Title: ANAPC4, Anaphase-promoting complex subunit 4, Chlorocebus sabaeus

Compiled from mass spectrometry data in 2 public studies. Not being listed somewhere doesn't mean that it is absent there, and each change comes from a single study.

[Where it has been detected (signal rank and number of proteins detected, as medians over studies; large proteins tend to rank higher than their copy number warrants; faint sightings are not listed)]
  COS-7 cells: rank 3900 of 7900 (1 study)
  Vero E6 cells (Chlorocebus sabaeus with Severe acute respiratory syndrome coronavirus 2): rank 3800 of 6100 (1 study)
  Vero E6 cells: rank 4000 of 6100 (1 study)